Pkcdelta, Non-specific serine/threonine protein kinase in Drosophila melanogaster

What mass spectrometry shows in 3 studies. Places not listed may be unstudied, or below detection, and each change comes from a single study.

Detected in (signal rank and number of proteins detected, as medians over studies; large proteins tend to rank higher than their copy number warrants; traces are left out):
  prepupa: rank 2500 of 6900 (1 study)
  larva: rank 2800 of 5000 (1 study)

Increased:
  P. entomophila infection (16 h) vs uninfected [dissected guts of adult male Drosophila melanogaster]: 1.6x (n=5)
  salm knockdown vs wild type [indirect flight muscles of adult Drosophila melanogaster]: 2.3x (n=2)

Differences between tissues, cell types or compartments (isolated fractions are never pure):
  jump muscle vs flight muscle [Drosophila melanogaster]: 3.4x higher (n=2)